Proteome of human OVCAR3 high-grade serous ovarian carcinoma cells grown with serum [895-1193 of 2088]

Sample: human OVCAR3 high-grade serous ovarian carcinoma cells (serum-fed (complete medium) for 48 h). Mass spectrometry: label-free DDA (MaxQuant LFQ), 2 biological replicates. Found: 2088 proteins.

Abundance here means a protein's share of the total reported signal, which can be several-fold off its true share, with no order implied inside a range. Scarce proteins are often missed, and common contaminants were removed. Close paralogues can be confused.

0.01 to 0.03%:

| gene name | protein id | protein name |
| --- | --- | --- |
| ABCF1 | Q8NE71 | ATP-binding cassette sub-family F member 1 |
| ACO2 | Q99798 | Aconitate hydratase, mitochondrial |
| ACOT7 | O00154 | Cytosolic acyl coenzyme A thioester hydrolase |
| ACTR2 | P61160 | Actin-related protein 2 |
| ADAM10 | O14672 | Disintegrin and metalloproteinase domain-containing protein 10 |
| AIF1L | Q9BQI0 | Allograft inflammatory factor 1-like |
| AIMP1 | Q12904 | Aminoacyl tRNA synthase complex-interacting multifunctional protein 1 |
| AIMP2 | Q13155 | Aminoacyl tRNA synthase complex-interacting multifunctional protein 2 |
| AK4 | P27144 | Adenylate kinase 4, mitochondrial |
| ALDH1B1 | P30837 | Aldehyde dehydrogenase X, mitochondrial |
| ANXA7 | P20073 | Annexin A7 |
| AP2B1 | P63010 | AP-2 complex subunit beta |
| API5 | Q9BZZ5 | Apoptosis inhibitor 5 |
| APRT | P07741 | Adenine phosphoribosyltransferase |
| ARFIP1 | P53367 | Arfaptin-1 |
| ARHGAP29 | Q52LW3 | Rho GTPase-activating protein 29 |
| ARL3 | P36405 | ADP-ribosylation factor-like protein 3 |
| ASNS | P08243 | Asparagine synthetase [glutamine-hydrolyzing] |
| ATP1B1 | P05026 | Sodium/potassium-transporting ATPase subunit beta-1 |
| ATP2A2 | P16615 | Sarcoplasmic/endoplasmic reticulum calcium ATPase 2 |
| ATP5IF1 | Q9UII2 | ATPase inhibitor, mitochondrial |
| ATP5MF | P56134 | ATP synthase F(0) complex subunit f, mitochondrial |
| ATP5MK | Q96IX5 | ATP synthase F(0) complex subunit k, mitochondrial |
| ATP6V1F | Q16864 | V-type proton ATPase subunit F |
| ATXN2L | Q8WWM7 | Ataxin-2-like protein |
| BAG2 | O95816 | BAG family molecular chaperone regulator 2 |
| BAIAP2 | Q9UQB8 | BAR/IMD domain-containing adapter protein 2 |
| BCAP31 | P51572 | B-cell receptor-associated protein 31 |
| BCAS2 | O75934 | Pre-mRNA-splicing factor SPF27 |
| BCCIP | Q9P287 | BRCA2 and CDKN1A-interacting protein |
| BZW1 | Q7L1Q6 | eIF5-mimic protein 2 |
| CAD | P27708 | Multifunctional protein CAD |
| CCAR2 | Q8N163 | Cell cycle and apoptosis regulator protein 2 |
| CD2BP2 | O95400 | CD2 antigen cytoplasmic tail-binding protein 2 |
| CDC5L | Q99459 | Cell division cycle 5-like protein |
| CDH6 | P55285 | Cadherin-6 |
| CHP1 | Q99653 | Calcineurin B homologous protein 1 |
| CIRBP | Q14011 | Cold-inducible RNA-binding protein |
| CISD1 | Q9NZ45 | CDGSH iron-sulfur domain-containing protein 1 |
| CMPK1 | P30085 | UMP-CMP kinase |
| CORO1B | Q9BR76 | Coronin-1B |
| CPNE3 | O75131 | Copine-3 |
| CPT1A | P50416 | Carnitine O-palmitoyltransferase 1, liver isoform |
| CRK | P46108 | Adapter molecule crk |
| CRKL | P46109 | Crk-like protein |
| CRYZ | Q08257 | Quinone oxidoreductase |
| CSDE1 | O75534 | Cold shock domain-containing protein E1 |
| CSTF2 | P33240 | Cleavage stimulation factor subunit 2 |
| CTBP2 | P56545 | C-terminal-binding protein 2 |
| CUTA | O60888 | Protein CutA |
| DBNL | Q9UJU6 | Drebrin-like protein |
| DDI2 | Q5TDH0 | Protein DDI1 homolog 2 |
| DDX6 | P26196 | Probable ATP-dependent RNA helicase DDX6 |
| DHX15 | O43143 | ATP-dependent RNA helicase DHX15 |
| DNAJB1 | P25685 | DnaJ homolog subfamily B member 1 |
| DNPH1 | O43598 | 5-hydroxymethyl-dUMP N-hydrolase |
| DUT | P33316 | Deoxyuridine 5'-triphosphate nucleotidohydrolase, mitochondrial |
| DYNLT1 | P63172 | Dynein light chain Tctex-type 1 |
| EGFR | P00533 | Epidermal growth factor receptor |
| EIF3B | P55884 | Eukaryotic translation initiation factor 3 subunit B |
| EIF3E | P60228 | Eukaryotic translation initiation factor 3 subunit E |
| EIF3F | O00303 | Eukaryotic translation initiation factor 3 subunit F |
| EIF4E | P06730 | Eukaryotic translation initiation factor 4E |
| EIF4G2 | P78344 | Eukaryotic translation initiation factor 4 gamma 2 |
| FABP5 | Q01469 | Fatty acid-binding protein 5 |
| FAF2 | Q96CS3 | FAS-associated factor 2 |
| FAM136A | Q96C01 | Protein FAM136A |
| FHL2 | Q14192 | Four and a half LIM domains protein 2 |
| GFM1 | Q96RP9 | Elongation factor G, mitochondrial |
| GMFB | P60983 | Glia maturation factor beta |
| GMPS | P49915 | GMP synthase [glutamine-hydrolyzing] |
| GNAI3 | P08754 | Guanine nucleotide-binding protein G(i) subunit alpha-3 |
| GNAS | P63092 | Guanine nucleotide-binding protein G(s) subunit alpha isoforms short |
| GPD2 | P43304 | Glycerol-3-phosphate dehydrogenase, mitochondrial |
| H1-0 | P07305 | Histone H1.0 |
| HCFC1 | P51610 | Host cell factor 1 |
| HGS | O14964 | Hepatocyte growth factor-regulated tyrosine kinase substrate |
| HMGCS1 | Q01581 | Hydroxymethylglutaryl-CoA synthase, cytoplasmic |
| HMOX2 | P30519 | Heme oxygenase 2 |
| HYPK | Q9NX55 | Huntingtin-interacting protein K |
| IDH3A | P50213 | Isocitrate dehydrogenase [NAD] subunit alpha, mitochondrial |
| IMPDH2 | P12268 | Inosine-5'-monophosphate dehydrogenase 2 |
| IPO4 | Q8TEX9 | Importin-4 |
| IQGAP1 | P46940 | Ras GTPase-activating-like protein IQGAP1 |
| KHDRBS1 | Q07666 | KH domain-containing, RNA-binding, signal transduction-associated protein 1 |
| KIF5B | P33176 | Kinesin-1 heavy chain |
| KPNA4 | O00629 | Importin subunit alpha-3 |
| LAMP2 | P13473 | Lysosome-associated membrane glycoprotein 2 |
| LAP3 | P28838 | Cytosol aminopeptidase |
| LARP1 | Q6PKG0 | La-related protein 1 |
| LETM1 | O95202 | Mitochondrial proton/calcium exchanger protein |
| LRRFIP2 | Q9Y608 | Leucine-rich repeat flightless-interacting protein 2 |
| LSM14A | Q8ND56 | Protein LSM14 homolog A |
| LSR | Q86X29 | Lipolysis-stimulated lipoprotein receptor |
| LZTFL1 | Q9NQ48 | Leucine zipper transcription factor-like protein 1 |
| MARCKSL1 | P49006 | MARCKS-related protein |
| MAT2A | P31153 | S-adenosylmethionine synthase isoform type-2 |
| MCM3 | P25205 | DNA replication licensing factor MCM3 |
| MCTS1/MCTS2 | Q9ULC4 | Malignant T-cell-amplified sequence 1 |
| MDC1 | Q14676 | Mediator of DNA damage checkpoint protein 1 |
| MFF | Q9GZY8 | Mitochondrial fission factor |
| MRFAP1 | Q9Y605 | MORF4 family-associated protein 1 |
| MRPL24 | Q96A35 | Large ribosomal subunit protein uL24m |
| MRPL46 | Q9H2W6 | Large ribosomal subunit protein mL46 |
| MRPS23 | Q9Y3D9 | Small ribosomal subunit protein mS23 |
| MTAP | Q13126 | S-methyl-5'-thioadenosine phosphorylase |
| MTHFD1 | P11586 | C-1-tetrahydrofolate synthase, cytoplasmic |
| MYCBP | Q99417 | c-Myc-binding protein |
| MYH10 | P35580 | Myosin-10 |
| MYH14 | Q7Z406 | Myosin-14 |
| MYOF | Q9NZM1 | Myoferlin |
| NAA10 | P41227 | N-alpha-acetyltransferase 10 |
| NAXE | Q8NCW5 | NAD(P)H-hydrate epimerase |
| NDUFA10 | O95299 | NADH dehydrogenase [ubiquinone] 1 alpha subcomplex subunit 10, mitochondrial |
| NDUFA13 | Q9P0J0 | NADH dehydrogenase [ubiquinone] 1 alpha subcomplex subunit 13 |
| NDUFA3 | O95167 | NADH dehydrogenase [ubiquinone] 1 alpha subcomplex subunit 3 |
| NDUFA4 | O00483 | Cytochrome c oxidase subunit NDUFA4 |
| NDUFAB1 | O14561 | Acyl carrier protein, mitochondrial |
| NDUFB4 | O95168 | NADH dehydrogenase [ubiquinone] 1 beta subcomplex subunit 4 |
| NDUFB9 | Q9Y6M9 | NADH dehydrogenase [ubiquinone] 1 beta subcomplex subunit 9 |
| NDUFC2/NDUFC2-KCTD14 | O95298 | NADH dehydrogenase [ubiquinone] 1 subunit C2 |
| NDUFS2 | O75306 | NADH dehydrogenase [ubiquinone] iron-sulfur protein 2, mitochondrial |
| NELFE | P18615 | Negative elongation factor E |
| NHERF2 | Q15599 | Na(+)/H(+) exchange regulatory cofactor NHE-RF2 |
| NOP10 | Q9NPE3 | H/ACA ribonucleoprotein complex subunit 3 |
| NOP16 | Q9Y3C1 | Nucleolar protein 16 |
| NOP56 | O00567 | Nucleolar protein 56 |
| NPC2 | P61916 | NPC intracellular cholesterol transporter 2 |
| NPM3 | O75607 | Nucleoplasmin-3 |
| NSFL1C | Q9UNZ2 | NSFL1 cofactor p47 |
| NUFIP2 | Q7Z417 | FMR1-interacting protein NUFIP2 |
| NUP214 | P35658 | Nuclear pore complex protein Nup214 |
| OCIAD2 | Q56VL3 | OCIA domain-containing protein 2 |
| OLA1 | Q9NTK5 | Obg-like ATPase 1 |
| OS9 | Q13438 | Protein OS-9 |
| PAK1 | Q13153 | Serine/threonine-protein kinase PAK 1 |
| PAM16 | Q9Y3D7 | Mitochondrial import inner membrane translocase subunit TIM16 |
| PBDC1 | Q9BVG4 | Protein PBDC1 |
| PCK2 | Q16822 | Phosphoenolpyruvate carboxykinase [GTP], mitochondrial |
| PDCD6IP | Q8WUM4 | Programmed cell death 6-interacting protein |
| PFKL | P17858 | ATP-dependent 6-phosphofructokinase, liver type |
| PHF5A | Q7RTV0 | PHD finger-like domain-containing protein 5A |
| PICALM | Q13492 | Phosphatidylinositol-binding clathrin assembly protein |
| PITPNB | P48739 | Phosphatidylinositol transfer protein beta isoform |
| PPID | Q08752 | Peptidyl-prolyl cis-trans isomerase D |
| PQBP1 | O60828 | Polyglutamine-binding protein 1 |
| PRMT1 | Q99873 | Protein arginine N-methyltransferase 1 |
| PSMA2 | P25787 | Proteasome subunit alpha type-2 |
| PSMA4 | P25789 | Proteasome subunit alpha type-4 |
| PSMB2 | P49721 | Proteasome subunit beta type-2 |
| PSMD12 | O00232 | 26S proteasome non-ATPase regulatory subunit 12 |
| PSMD13 | Q9UNM6 | 26S proteasome non-ATPase regulatory subunit 13 |
| PSMD6 | Q15008 | 26S proteasome non-ATPase regulatory subunit 6 |
| PTGES2 | Q9H7Z7 | Prostaglandin E synthase 2 |
| PUM1 | Q14671 | Pumilio homolog 1 |
| PURB | Q96QR8 | Transcriptional regulator protein Pur-beta |
| QARS1 | P47897 | Glutamine--tRNA ligase |
| RAB14 | P61106 | Ras-related protein Rab-14 |
| RAP1B/RAP1BL | P61224 | Ras-related protein Rap-1b |
| RARS1 | P54136 | Arginine--tRNA ligase, cytoplasmic |
| RBM39 | Q14498 | RNA-binding protein 39 |
| RCC2 | Q9P258 | Protein RCC2 |
| RNF114 | Q9Y508 | E3 ubiquitin-protein ligase RNF114 |
| RNF213 | Q63HN8 | E3 ubiquitin-protein ligase RNF213 |
| RSL1D1 | O76021 | Ribosomal L1 domain-containing protein 1 |
| S100A4 | P26447 | Protein S100-A4 |
| SAP30BP | Q9UHR5 | SAP30-binding protein |
| SEC23IP | Q9Y6Y8 | SEC23-interacting protein |
| SEPTIN11 | Q9NVA2 | Septin-11 |
| SF3A2 | Q15428 | Splicing factor 3A subunit 2 |
| SF3B6 | Q9Y3B4 | Splicing factor 3B subunit 6 |
| SLC25A1 | P53007 | Tricarboxylate transport protein, mitochondrial |
| SLC25A11 | Q02978 | Mitochondrial 2-oxoglutarate/malate carrier protein |
| SLC25A13 | Q9UJS0 | Electrogenic aspartate/glutamate antiporter SLC25A13, mitochondrial |
| SLC25A24 | Q6NUK1 | Mitochondrial adenyl nucleotide antiporter SLC25A24 |
| SND1 | Q7KZF4 | Staphylococcal nuclease domain-containing protein 1 |
| SNRPC | P09234 | U1 small nuclear ribonucleoprotein C |
| SNRPG/SNRPGP15 | P62308 | Small nuclear ribonucleoprotein G |
| SNX1 | Q13596 | Sorting nexin-1 |
| SPCS3 | P61009 | Signal peptidase complex subunit 3 |
| SPTLC1 | O15269 | Serine palmitoyltransferase 1 |
| SRP14 | P37108 | Signal recognition particle 14 kDa protein |
| SRRT | Q9BXP5 | Serrate RNA effector molecule homolog |
| SRSF11 | Q05519 | Serine/arginine-rich splicing factor 11 |
| SUCLG2 | Q96I99 | Succinate--CoA ligase [GDP-forming] subunit beta, mitochondrial |
| SUGT1 | Q9Y2Z0 | Protein SGT1 homolog |
| SYNGR2 | O43760 | Synaptogyrin-2 |
| TACO1 | Q9BSH4 | Translational activator of cytochrome c oxidase 1 |
| TARDBP | Q13148 | TAR DNA-binding protein 43 |
| TBCB | Q99426 | Tubulin-folding cofactor B |
| TES | Q9UGI8 | Testin |
| TOMM40 | O96008 | Mitochondrial import receptor subunit TOM40 homolog |
| TPM2 | P07951 | Tropomyosin beta chain |
| TPX2 | Q9ULW0 | Targeting protein for Xklp2 |
| TRMT112 | Q9UI30 | Multifunctional methyltransferase subunit TRM112-like protein |
| UBA2 | Q9UBT2 | SUMO-activating enzyme subunit 2 |
| UBE2I | P63279 | SUMO-conjugating enzyme UBC9 |
| UBFD1 | O14562 | Ubiquitin domain-containing protein UBFD1 |
| UBQLN2 | Q9UHD9 | Ubiquilin-2 |
| URI1 | O94763 | Unconventional prefoldin RPB5 interactor 1 |
| USP14 | P54578 | Ubiquitin carboxyl-terminal hydrolase 14 |
| VAMP8 | Q9BV40 | Vesicle-associated membrane protein 8 |
| VAPB | O95292 | Vesicle-associated membrane protein-associated protein B/C |
| VPS35 | Q96QK1 | Vacuolar protein sorting-associated protein 35 |
| VTA1 | Q9NP79 | Vacuolar protein sorting-associated protein VTA1 homolog |
| WDFY1 | Q8IWB7 | WD repeat and FYVE domain-containing protein 1 |
| WDR12 | Q9GZL7 | Ribosome biogenesis protein WDR12 |
| WFDC2 | Q14508 | WAP four-disulfide core domain protein 2 |
| ZNF148 | Q9UQR1 | Zinc finger protein 148 |
| ZNF207 | O43670 | BUB3-interacting and GLEBS motif-containing protein ZNF207 |

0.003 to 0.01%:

| symbol | accession | description |
| --- | --- | --- |
| ACADM | P11310 | Medium-chain specific acyl-CoA dehydrogenase, mitochondrial |
| ACAT1 | P24752 | Acetyl-CoA acetyltransferase, mitochondrial |
| AGFG1 | P52594 | Arf-GAP domain and FG repeat-containing protein 1 |
| ANXA4 | P09525 | Annexin A4 |
| ARFGAP1 | Q8N6T3 | ADP-ribosylation factor GTPase-activating protein 1 |
| B2M | P61769 | Beta-2-microglobulin |
| CAND1 | Q86VP6 | Cullin-associated NEDD8-dissociated protein 1 |
| CCDC12 | Q8WUD4 | Coiled-coil domain-containing protein 12 |
| CCDC124 | Q96CT7 | Coiled-coil domain-containing protein 124 |
| CD2AP | Q9Y5K6 | CD2-associated protein |
| CELF1 | Q92879 | CUGBP Elav-like family member 1 |
| CETN2 | P41208 | Centrin-2 |
| CHMP2A | O43633 | Charged multivesicular body protein 2a |
| CHMP4A | E9PQI5 | Charged multivesicular body protein 4A |
| CIAPIN1 | Q6FI81 | Anamorsin |
| COA6 | Q5JTJ3 | Cytochrome c oxidase assembly factor 6 homolog |
| COTL1 | Q14019 | Coactosin-like protein |
| CYB5B | O43169 | Cytochrome b5 type B |
| DDAH1 | O94760 | N(G),N(G)-dimethylarginine dimethylaminohydrolase 1 |
| DDT/DDTL | P30046 | D-dopachrome decarboxylase |
| DLAT | P10515 | Dihydrolipoyllysine-residue acetyltransferase component of pyruvate dehydrogenase complex, mitochondrial |
| DNAJC19 | Q96DA6 | Mitochondrial import inner membrane translocase subunit TIM14 |
| DNPEP | Q9ULA0 | Aspartyl aminopeptidase |
| DPM1 | O60762 | Dolichol-phosphate mannosyltransferase subunit 1 |
| DYNC1LI1 | Q9Y6G9 | Cytoplasmic dynein 1 light intermediate chain 1 |
| EIF5B | O60841 | Eukaryotic translation initiation factor 5B |
| ENSP00000376882 | ENSP00000376882 |  |
| EPB41L2 | O43491 | Band 4.1-like protein 2 |
| ESRP1 | Q6NXG1 | Epithelial splicing regulatory protein 1 |
| FAM120A | Q9NZB2 | Constitutive coactivator of PPAR-gamma-like protein 1 |
| FTSJ3 | Q8IY81 | pre-rRNA 2'-O-ribose RNA methyltransferase FTSJ3 |
| GARS1 | P41250 | Glycine--tRNA ligase |
| GOT1 | P17174 | Aspartate aminotransferase, cytoplasmic |
| GSTK1 | Q9Y2Q3 | Glutathione S-transferase kappa 1 |
| GSTO1 | P78417 | Glutathione S-transferase omega-1 |
| H0YC42 | H0YC42 | Tumor protein D52 |
| HDGFL2 | Q7Z4V5 | Hepatoma-derived growth factor-related protein 2 |
| ITGA6 | P23229 | Integrin alpha-6 |
| KPNA1 | P52294 | Importin subunit alpha-5 |
| LBR | Q14739 | Delta(14)-sterol reductase LBR |
| LRRC47 | Q8N1G4 | Leucine-rich repeat-containing protein 47 |
| MAL2 | Q969L2 | Protein MAL2 |
| MED15 | Q96RN5 | Mediator of RNA polymerase II transcription subunit 15 |
| MED29 | Q9NX70 | Mediator of RNA polymerase II transcription subunit 29 |
| MGST3 | O14880 | Glutathione S-transferase 3, mitochondrial |
| MRPL13 | Q9BYD1 | Large ribosomal subunit protein uL13m |
| MRPS35 | P82673 | Small ribosomal subunit protein mS35 |
| MRPS7 | Q9Y2R9 | Small ribosomal subunit protein uS7m |
| MTDH | Q86UE4 | Protein LYRIC |
| NAPA | P54920 | Alpha-soluble NSF attachment protein |
| NCBP1 | Q09161 | Nuclear cap-binding protein subunit 1 |
| NDUFS4 | O43181 | NADH dehydrogenase [ubiquinone] iron-sulfur protein 4, mitochondrial |
| NHP2 | Q9NX24 | H/ACA ribonucleoprotein complex subunit 2 |
| NOP58 | Q9Y2X3 | Nucleolar protein 58 |
| NPEPPS/NPEPPSL1 | P55786 | Puromycin-sensitive aminopeptidase |
| NSUN2 | Q08J23 | RNA cytosine C(5)-methyltransferase NSUN2 |
| NTPCR | Q9BSD7 | Cancer-related nucleoside-triphosphatase |
| OPA1 | O60313 | Dynamin-like GTPase OPA1, mitochondrial |
| PRKAR2A | P13861 | cAMP-dependent protein kinase type II-alpha regulatory subunit |
| PRPF40A | O75400 | Pre-mRNA-processing factor 40 homolog A |
| PRRC2C | Q9Y520 | Protein PRRC2C |
| PSME2 | Q9UL46 | Proteasome activator complex subunit 2 |
| PWP2 | Q15269 | Periodic tryptophan protein 2 homolog |
| RAB5C | P51148 | Ras-related protein Rab-5C |
| RBM25 | P49756 | RNA-binding protein 25 |
| RER1 | O15258 | Protein RER1 |
| RPAP3 | Q9H6T3 | RNA polymerase II-associated protein 3 |
| RPRD1B | Q9NQG5 | Regulation of nuclear pre-mRNA domain-containing protein 1B |
| SAMD4B | Q5PRF9 | Protein Smaug homolog 2 |
| SAR1A | Q9NR31 | Small COPII coat GTPase SAR1A |
| SDHB | P21912 | Succinate dehydrogenase [ubiquinone] iron-sulfur subunit, mitochondrial |
| SGTA | O43765 | Small glutamine-rich tetratricopeptide repeat-containing protein alpha |
| SMNDC1 | O75940 | Survival of motor neuron-related-splicing factor 30 |
| SNRNP200 | O75643 | U5 small nuclear ribonucleoprotein 200 kDa helicase |
| SOD2 | P04179 | Superoxide dismutase [Mn], mitochondrial |
| SP1 | P08047 | Transcription factor Sp1 |
| SRSF5 | Q13243 | Serine/arginine-rich splicing factor 5 |
| SURF4 | O15260 | Surfeit locus protein 4 |
| TAX1BP3 | O14907 | Tax1-binding protein 3 |
| TRMT10C | Q7L0Y3 | tRNA methyltransferase 10 homolog C |
| TXNDC17 | Q9BRA2 | Thioredoxin domain-containing protein 17 |
| UBE2H | P62256 | Ubiquitin-conjugating enzyme E2 H |
| UCHL3 | P15374 | Ubiquitin carboxyl-terminal hydrolase isozyme L3 |
| UFM1 | P61960 | Ubiquitin-fold modifier 1 |
| UGGT1 | Q9NYU2 | UDP-glucose:glycoprotein glucosyltransferase 1 |
| UGP2 | Q16851 | UTP--glucose-1-phosphate uridylyltransferase |
| VPS28 | Q9UK41 | Vacuolar protein sorting-associated protein 28 homolog |
| YLPM1 | P49750 | YLP motif-containing protein 1 |
| ZRANB2 | O95218 | Zinc finger Ran-binding domain-containing protein 2 |